## Neurospora crassa tca-16 (Malate dehydrogenase)

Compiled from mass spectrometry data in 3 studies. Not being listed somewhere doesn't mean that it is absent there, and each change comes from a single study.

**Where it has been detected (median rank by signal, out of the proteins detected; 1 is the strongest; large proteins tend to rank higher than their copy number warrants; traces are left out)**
- cultured cells — no. 180 of 3200 (2 studies, 110 to 250)
- conidia — no. 240 of 3600 (1 study)
- mycelium — no. 360 of 3600 (1 study)